PG 16:0_19:1

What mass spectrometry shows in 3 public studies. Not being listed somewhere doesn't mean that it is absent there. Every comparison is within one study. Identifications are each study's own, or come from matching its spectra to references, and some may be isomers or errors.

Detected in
- feces (Mus musculus) — 1 study

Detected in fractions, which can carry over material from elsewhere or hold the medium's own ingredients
- heart, mitochondria (Mus musculus) — 1 study
- skeletal muscle, mitochondria (Mus musculus) — 1 study